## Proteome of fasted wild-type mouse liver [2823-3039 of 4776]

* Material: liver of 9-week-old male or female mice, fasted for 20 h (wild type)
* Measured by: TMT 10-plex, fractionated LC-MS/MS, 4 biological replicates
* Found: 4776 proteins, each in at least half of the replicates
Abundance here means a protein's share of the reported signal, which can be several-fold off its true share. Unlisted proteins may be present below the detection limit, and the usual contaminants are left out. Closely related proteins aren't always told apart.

Gene name	Abundance (ppm)
Cryzl1	63
Srp19	63
Yes1	63
Pigk	63
Cdk9	62
Grsf1	62
Mrpl57	62
Psmb9	62
Seh1l	62
Arpc5l	62
Mrpl14	62
Sirt3	62
Crym	62
Mrps30	62
Cog2	62
Gna13	62
Ube2v2	62
Exoc4	62
Mycbp	62
Nek7	62
Acot2	62
Syvn1	62
Oxa1l	61
Myadm	61
Lsm6	61
Cpb2	61
Vcpip1	61
C1qb	61
Gstm4	61
Nubp2	61
Unc45a	61
Ldlrap1	61
Prmt1	61
Gosr1	61
Bloc1s4	61
Etfrf1	61
Mien1	61
H1-4	61
Zfand2b	61
Nup50	61
Ibtk	61
Ssbp1	60
Pla2g12b	60
Bles03	60
Cacybp	60
Prxl2a	60
Gorasp1	60
Pawr	60
Washc1	60
Rdh13	60
Plekha6	60
Cog8	60
Stmn1	60
Gmppa	60
Fnta	60
Pank1	60
Xpo1	60
Mrpl30	59
Lsm8	59
Itpa	59
Maea	59
Bzw2	59
Wipi2	59
Acmsd	59
Ascc3	59
Pard3	59
Wasl	59
Ctnnbl1	59
Appl2	59
Snx7	59
Prkaa2	59
Myo1d	59
Wdr82	59
Rab32	59
Rrs1	59
H2az2	59
Nt5c3a	59
Hpgd	59
Atg5	59
Tnrc6b	59
Acp5	59
Cybb	59
Bud31	59
S100a8	59
Commd3	59
Mpi	59
Rilp	59
Ublcp1	59
Cnn2	58
Sdhaf2	58
Chmp1a	58
Akap1	58
Cdk6	58
Pex7	58
Abhd3	58
Coq3	58
Hars2	58
Tmx1	58
Hsd3b7	58
Snx12	58
Ahsa2	58
Lztfl1	58
Mfap4	58
Tmsb10	58
Lsm7	58
Golga4	58
Dctn4	58
Apol9b	58
Chmp2b	58
Mrpl18	58
Ostf1	58
Spart	58
Kcmf1	58
Vps35l	58
Lipa	58
Q6PIU9	58
Atad1	58
Ado	58
Exosc10	58
Ttc39b	58
Ddx18	58
Epm2aip1	58
Napg	57
Sh3glb2	57
Abhd12	57
Dbr1	57
Bola2	57
Dync1li1	57
Slc37a4	57
Aip	57
Nutf2	57
Ighv1-76	57
Larp7	57
Iqsec1	57
Wdr33	57
Ifih1	57
Scamp4	57
Ensa	57
Scamp1	56
Ckap5	56
Idnk	56
Phf3	56
Pex11a	56
Ubap2	56
Ndufb11	56
Nat10	56
Washc2	56
Lbr	56
Dpysl3	56
Lnpk	56
Amdhd2	56
Ada	56
Rnase4	56
Cyp2b9	56
Zranb2	56
Srr	56
H2-T23	56
Rbm22	56
Llgl2	56
Mettl13	56
Gatad2b	56
Phka2	56
Rdh11	56
Gm3839	56
Copz2	56
Sugct	55
Map7d1	55
Smpdl3a	55
Ndufa1	55
Mcam	55
Plpp3	55
Ctu1	55
Ufsp2	55
Pym1	55
Trappc3	55
Mcu	55
Acp2	55
Nae1	55
Washc4	55
Serpina3m	55
Wdr73	55
Ilf3	55
Cdh5	55
Chmp5	55
Smap	55
Bsdc1	55
Pde12	55
Nmt2	55
Ctr9	55
Cyp2b10	55
Angptl3	55
Apom	54
Ripk1	54
Aup1	54
Lgals3	54
Mfn1	54
Txndc15	54
C6	54
Nr2c2ap	54
Psme4	54
Aif1	54
Saa2	54
Saraf	54
Prpf4	54
Vps11	54
Cwf19l1	54
Zng1	54
Ociad2	54
Ghdc	54
Tbc1d8b	54
Cox6a1	54
Nup54	54
Drg1	54
Irs2	54
Oasl1	54
Pakap	54
Adprs	53